Title: Proteome of human GSC456 glioblastoma stem cells (control knockdown, high-threonine medium) [1-212 of 6996]

GSC456 is a patient-derived glioblastoma stem cell line, grown as stem-like tumour cells. These cells carried a non-targeting control knockdown and were cultured in medium with a high threonine level. Whole-cell lysates were labelled with tandem mass tags and analysed together with YRDC-knockdown and low-threonine samples.

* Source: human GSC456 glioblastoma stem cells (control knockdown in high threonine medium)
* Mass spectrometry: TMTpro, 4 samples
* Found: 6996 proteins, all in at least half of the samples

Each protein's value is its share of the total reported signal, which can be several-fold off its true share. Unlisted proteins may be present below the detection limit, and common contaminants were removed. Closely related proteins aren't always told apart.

rank	gene	protein id	protein	amount (%)
1	DYNC1H1	Q14204	Cytoplasmic dynein 1 heavy chain 1	0.4
2	HSP90AB1	P08238	Heat shock protein HSP 90-beta	0.37
3	VIM	P08670	Vimentin	0.35
4	PRKDC	P78527	DNA-dependent protein kinase catalytic subunit	0.34
5	PLEC	Q15149	Plectin	0.34
6	FLNA	P21333	Filamin-A	0.33
7	MYH9	P35579	Myosin-9	0.29
8	FASN	P49327	Fatty acid synthase	0.26
9	AHNAK	Q09666	Neuroblast differentiation-associated protein AHNAK	0.25
10	NES	P48681	Nestin	0.25
11	SPTAN1	Q13813	Spectrin alpha chain, non-erythrocytic 1	0.25
12	NCL	P19338	Nucleolin	0.24
13	GAPDH	P04406	Glyceraldehyde-3-phosphate dehydrogenase	0.22
14	EEF1A1	P68104	Elongation factor 1-alpha 1	0.22
15	HSPA8	P11142	Heat shock cognate 71 kDa protein	0.21
16	EEF2	P13639	Elongation factor 2	0.21
17	HSPD1	P10809	60 kDa heat shock protein, mitochondrial	0.2
18	ENO1	P06733	Alpha-enolase	0.2
19	HSP90B1	P14625	Endoplasmin	0.2
20	ATP5F1A	P25705	ATP synthase F(1) complex subunit alpha, mitochondrial	0.19
21	LRPPRC	P42704	Leucine-rich PPR motif-containing protein, mitochondrial	0.18
22	TLN1	Q9Y490	Talin-1	0.18
23	TPR	P12270	Nucleoprotein TPR	0.18
24	PKM	P14618	Pyruvate kinase PKM	0.17
25	HSPA9	P38646	Stress-70 protein, mitochondrial	0.17
26	VCL	P18206	Vinculin	0.17
27	CLTC	A0A087WVQ6	Clathrin heavy chain	0.17
28	PPIA	P62937	Peptidyl-prolyl cis-trans isomerase A	0.17
29	MTHFD1	P11586	C-1-tetrahydrofolate synthase, cytoplasmic	0.17
30	GCN1	Q92616	Stalled ribosome sensor GCN1	0.16
31	SPTBN1	Q01082	Spectrin beta chain, non-erythrocytic 1	0.16
32	MSN	P26038	Moesin	0.16
33	UBA1	P22314	Ubiquitin-like modifier-activating enzyme 1	0.16
34	MACF1	H3BPE1	Microtubule-actin cross-linking factor 1, isoforms 1/2/3/5	0.15
35	FKBP4	Q02790	Peptidyl-prolyl cis-trans isomerase FKBP4	0.15
36	TUBA1A	Q71U36	Tubulin alpha-1A chain	0.15
37	KTN1	Q86UP2	Kinectin	0.15
38	MAP1B	P46821	Microtubule-associated protein 1B	0.14
39	ANXA6	P08133	Annexin A6	0.14
40	HSP90AA1	P07900	Heat shock protein HSP 90-alpha	0.14
41	STIP1	P31948	Stress-induced-phosphoprotein 1	0.14
42	PDIA4	P13667	Protein disulfide-isomerase A4	0.14
43	HNRNPU	Q00839	Heterogeneous nuclear ribonucleoprotein U	0.14
44	RANBP2	P49792	E3 SUMO-protein ligase RanBP2	0.14
45	MAP2	P11137	Microtubule-associated protein 2	0.13
46	CKB	P12277	Creatine kinase B-type	0.13
47	KHSRP	Q92945	Far upstream element-binding protein 2	0.13
48	MYH10	P35580	Myosin-10	0.13
49	CCT4	P50991	T-complex protein 1 subunit delta	0.13
50	HSPA5	P11021	Endoplasmic reticulum chaperone BiP	0.13
51	HUWE1	Q7Z6Z7	E3 ubiquitin-protein ligase HUWE1	0.13
52	PRPF8	Q6P2Q9	Pre-mRNA-processing-splicing factor 8	0.12
53	NME1-NME2	Q32Q12	Nucleoside diphosphate kinase	0.12
54	PGK1	P00558	Phosphoglycerate kinase 1	0.12
55	ALDOA	P04075	Fructose-bisphosphate aldolase A	0.12
56	ACLY	P53396	ATP-citrate synthase	0.12
57	LDHB	P07195	L-lactate dehydrogenase B chain	0.12
58	HSPA4	P34932	Heat shock 70 kDa protein 4	0.12
59	PDIA3	P30101	Protein disulfide-isomerase A3	0.12
60	EPRS1	P07814	Bifunctional glutamate/proline--tRNA ligase	0.12
61	VCP	P55072	Transitional endoplasmic reticulum ATPase	0.12
62	RRBP1	Q9P2E9	Ribosome-binding protein 1	0.12
63	HNRNPM	P52272	Heterogeneous nuclear ribonucleoprotein M	0.12
64	HSPH1	Q92598	Heat shock protein 105 kDa	0.11
65	EIF3A	Q14152	Eukaryotic translation initiation factor 3 subunit A	0.11
66	HNRNPA2B1	P22626	Heterogeneous nuclear ribonucleoproteins A2/B1	0.11
67	SYNE2	Q8WXH0	Nesprin-2	0.11
68	DHX9	Q08211	ATP-dependent RNA helicase A	0.11
69	SMC1A	Q14683	Structural maintenance of chromosomes protein 1A	0.11
70	FLNB	O75369	Filamin-B	0.11
71	ACTN4	O43707	Alpha-actinin-4	0.11
72	GART	P22102	Trifunctional purine biosynthetic protein adenosine-3	0.11
73	TKT	P29401	Transketolase	0.11
74	FSCN1	Q16658	Fascin	0.11
75	IQGAP1	P46940	Ras GTPase-activating-like protein IQGAP1	0.11
76	CCT5	P48643	T-complex protein 1 subunit epsilon	0.11
77	NASP	P49321	Nuclear autoantigenic sperm protein	0.11
78	LMNB1	P20700	Lamin-B1	0.11
79	EEA1	Q15075	Early endosome antigen 1	0.11
80	XRCC6	P12956	X-ray repair cross-complementing protein 6	0.11
81	ATP2A2	P16615	Sarcoplasmic/endoplasmic reticulum calcium ATPase 2	0.1
82	SND1	Q7KZF4	Staphylococcal nuclease domain-containing protein 1	0.1
83	TRAP1	Q12931	Heat shock protein 75 kDa, mitochondrial	0.1
84	AARS1	P49588	Alanine--tRNA ligase, cytoplasmic	0.1
85	MCM6	Q14566	DNA replication licensing factor MCM6	0.1
86	NPM1	P06748	Nucleophosmin	0.1
87	CCT8	P50990	T-complex protein 1 subunit theta	0.1
88	ACACA	Q13085	Acetyl-CoA carboxylase 1	0.1
89	MCM3	P25205	DNA replication licensing factor MCM3	0.1
90	ATP5F1B	P06576	ATP synthase F(1) complex subunit beta, mitochondrial	0.1
91	VARS1	P26640	Valine--tRNA ligase	0.099
92	MAP4	E7EVA0	Microtubule-associated protein	0.098
93	HDLBP	A0A024R4E5	High density lipoprotein binding protein (Vigilin), isoform CRA_a	0.098
94	CCT3	P49368	T-complex protein 1 subunit gamma	0.098
95	IGF2R	P11717	Cation-independent mannose-6-phosphate receptor	0.098
96	PABPC1	P11940	Polyadenylate-binding protein 1	0.098
97	P4HB	P07237	Protein disulfide-isomerase	0.098
98	TCOF1	Q13428	Treacle protein	0.098
99	CAD	P27708	Multifunctional protein CAD	0.097
100	LARS1	Q9P2J5	Leucine--tRNA ligase, cytoplasmic	0.096
101	GTF2I	P78347	General transcription factor II-I	0.094
102	SNRNP200	O75643	U5 small nuclear ribonucleoprotein 200 kDa helicase	0.094
103	KIF5B	P33176	Kinesin-1 heavy chain	0.094
104	HK1	P19367	Hexokinase-1	0.093
105	HNRNPC	B2R5W2	Heterogeneous nuclear ribonucleoproteins C1/C2	0.093
106	IMMT	Q16891	MICOS complex subunit MIC60	0.092
107	GDI2	P50395	Rab GDP dissociation inhibitor beta	0.092
108	CKAP5	Q14008	Cytoskeleton-associated protein 5	0.092
109	CALR	P27797	Calreticulin	0.092
110	CFL1	E9PK25	Cofilin-1	0.092
111	LDHA	P00338	L-lactate dehydrogenase A chain	0.091
112	SMC2	O95347	Structural maintenance of chromosomes protein 2	0.091
113	CHD4	A0A2U3TZM0	Chromodomain-helicase-DNA-binding protein 4	0.091
114	CCT2	P78371	T-complex protein 1 subunit beta	0.09
115	CCT7	Q99832	T-complex protein 1 subunit eta	0.089
116	EIF4A1	P60842	Eukaryotic initiation factor 4A-I	0.089
117	RARS1	P54136	Arginine--tRNA ligase, cytoplasmic	0.089
118	TPI1	P60174	Triosephosphate isomerase	0.089
119	AHSA1	O95433	Activator of 90 kDa heat shock protein ATPase homolog 1	0.088
120	PAICS	P22234	Bifunctional phosphoribosylaminoimidazole carboxylase/phosphoribosylaminoimidazole succinocarboxamide synthetase	0.088
121	YWHAG	P61981	14-3-3 protein gamma	0.087
122	CANX	P27824	Calnexin	0.087
123	SYNCRIP	O60506	Heterogeneous nuclear ribonucleoprotein Q	0.087
124	TPM2	Q5TCU3	Tropomyosin beta chain	0.087
125	USP9X	Q93008	Ubiquitin carboxyl-terminal hydrolase 9X	0.086
126	EIF5B	O60841	Eukaryotic translation initiation factor 5B	0.085
127	MATR3	A8MXP9	Matrin-3	0.085
128	ILF3	Q12906	Interleukin enhancer-binding factor 3	0.084
129	RPS4X	P62701	Small ribosomal subunit protein eS4, X isoform	0.083
130	DPYSL2	A0A1C7CYX9	Dihydropyrimidinase-related protein 2	0.083
131	LMNB2	Q03252	Lamin-B2	0.083
132	SMC3	Q9UQE7	Structural maintenance of chromosomes protein 3	0.083
133	LMNA	P02545	Prelamin-A/C	0.083
134	RPL3	P39023	Large ribosomal subunit protein uL3	0.083
135	EIF4G1	Q04637	Eukaryotic translation initiation factor 4 gamma 1	0.083
136	AHCY	P23526	Adenosylhomocysteinase	0.082
137	GANAB	Q14697	Neutral alpha-glucosidase AB	0.082
138	COPA	P53621	Coatomer subunit alpha	0.082
139	PRRC2C	E7EPN9	Protein PRRC2C	0.082
140	IARS1	P41252	Isoleucine--tRNA ligase, cytoplasmic	0.081
141	MCM4	P33991	DNA replication licensing factor MCM4	0.081
142	PPP2R1A	P30153	Serine/threonine-protein phosphatase 2A 65 kDa regulatory subunit A alpha isoform	0.081
143	IDH2	P48735	Isocitrate dehydrogenase [NADP], mitochondrial	0.08
144	SF3B3	Q15393	Splicing factor 3B subunit 3	0.08
145	EEF1G	P26641	Elongation factor 1-gamma	0.08
146	HSPB1	P04792	Heat shock protein beta-1	0.078
147	RBMX	P38159	RNA-binding motif protein, X chromosome	0.078
148	SF3B1	O75533	Splicing factor 3B subunit 1	0.078
149	DDX46	Q7L014	Probable ATP-dependent RNA helicase DDX46	0.078
150	RPL8	P62917	Large ribosomal subunit protein uL2	0.078
151	DDX17	A0A1W2PQ51	Probable ATP-dependent RNA helicase DDX17	0.078
152	RPS6	P62753	Small ribosomal subunit protein eS6	0.078
153	SSB	P05455	Lupus La protein	0.078
154	PYGL	P06737	Glycogen phosphorylase, liver form	0.077
155	USP5	P45974	Ubiquitin carboxyl-terminal hydrolase 5	0.077
156	EIF4B	E7EX17	Eukaryotic translation initiation factor 4B	0.076
157	EPB41L2	O43491	Band 4.1-like protein 2	0.076
158	MIA3	Q5JRA6	Transport and Golgi organization protein 1 homolog	0.076
159	NUP93	Q8N1F7	Nuclear pore complex protein Nup93	0.076
160	SRRM2	Q9UQ35	Serine/arginine repetitive matrix protein 2	0.076
161	SF3B2	Q13435	Splicing factor 3B subunit 2	0.075
162	MARCKS	P29966	Myristoylated alanine-rich C-kinase substrate	0.075
163	CSDE1	O75534	Cold shock domain-containing protein E1	0.075
164	RPL4	P36578	Large ribosomal subunit protein uL4	0.075
165	XRCC5	P13010	X-ray repair cross-complementing protein 5	0.074
166	RPS3	P23396	Small ribosomal subunit protein uS3	0.074
167	DARS1	P14868	Aspartate--tRNA ligase, cytoplasmic	0.074
168	HNRNPK	P61978	Heterogeneous nuclear ribonucleoprotein K	0.074
169	GARS1	P41250	Glycine--tRNA ligase	0.074
170	CSE1L	P55060	Exportin-2	0.073
171	HSPE1	P61604	10 kDa heat shock protein, mitochondrial	0.073
172	KPNB1	Q14974	Importin subunit beta-1	0.073
173	ROCK2	O75116	Rho-associated protein kinase 2	0.073
174	HADHA	H0YFD6	Trifunctional enzyme subunit alpha, mitochondrial	0.073
175	UPF1	Q92900	Regulator of nonsense transcripts 1	0.072
176	GEMIN5	Q8TEQ6	Gem-associated protein 5	0.072
177	NUDC	Q9Y266	Nuclear migration protein nudC	0.072
178	HNRNPA1	P09651	Heterogeneous nuclear ribonucleoprotein A1	0.072
179	TRIM28	Q13263	Transcription intermediary factor 1-beta	0.071
180	PSMD2	Q13200	26S proteasome non-ATPase regulatory subunit 2	0.071
181	CKAP4	Q07065	Cytoskeleton-associated protein 4	0.071
182	PCNA	P12004	Proliferating cell nuclear antigen	0.071
183	DIAPH1	O60610	Protein diaphanous homolog 1	0.07
184	HSPA1B	A0A0G2JIW1	Heat shock 70 kDa protein 1B	0.07
185	TCP1	P17987	T-complex protein 1 subunit alpha	0.07
186	MDH1	P40925	Malate dehydrogenase, cytoplasmic	0.07
187	ACO2	A2A274	Aconitate hydratase, mitochondrial	0.07
188	DDB1	Q16531	DNA damage-binding protein 1	0.07
189	STMN1	P16949	Stathmin	0.07
190	RACK1	P63244	Small ribosomal subunit protein RACK1	0.069
191	IMPDH2	P12268	Inosine-5'-monophosphate dehydrogenase 2	0.069
192	RPS27A	P62979	Ubiquitin-ribosomal protein eS31 fusion protein	0.069
193	ATP1A1	P05023	Sodium/potassium-transporting ATPase subunit alpha-1	0.069
194	PHB2	Q99623	Prohibitin-2	0.069
195	DCTN1	Q14203	Dynactin subunit 1	0.069
196	SHMT2	P34897	Serine hydroxymethyltransferase, mitochondrial	0.069
197	MCM7	P33993	DNA replication licensing factor MCM7	0.069
198	EIF3CL	B5ME19	Eukaryotic translation initiation factor 3 subunit C-like protein	0.069
199	RPL5	P46777	Large ribosomal subunit protein uL18	0.068
200	GPI	A0A0A0MTS2	Glucose-6-phosphate isomerase	0.068
201	ANXA5	P08758	Annexin A5	0.068
202	ALDH18A1	P54886	Delta-1-pyrroline-5-carboxylate synthase	0.068
203	UBR4	Q5T4S7	E3 ubiquitin-protein ligase UBR4	0.068
204	PARP1	P09874	Poly [ADP-ribose] polymerase 1	0.068
205	PYGB	P11216	Glycogen phosphorylase, brain form	0.068
206	PSMD1	A0A087WW66	26S proteasome non-ATPase regulatory subunit 1	0.067
207	MCM2	P49736	DNA replication licensing factor MCM2	0.067
208	MAP1A	E9PGC8	Microtubule-associated protein 1A	0.067
209	ABCE1	P61221	ATP-binding cassette sub-family E member 1	0.067
210	PDCD6IP	Q8WUM4	Programmed cell death 6-interacting protein	0.067
211	RPS2	P15880	Small ribosomal subunit protein uS5	0.067
212	SRRT	Q9BXP5	Serrate RNA effector molecule homolog	0.067

Large cytoskeletal proteins such as dynein heavy chain, plectin, filamin A and myosin-9 rank near the top, alongside HSP90, glycolytic enzymes and translation elongation factors. Nestin and vimentin are among the most abundant proteins, and MAP2 and brain-type creatine kinase are also high, which fits a neural stem-like glioma phenotype. Values are each protein's share of the total signal, not absolute amounts, and the four replicates are repeat cultures of one cell line.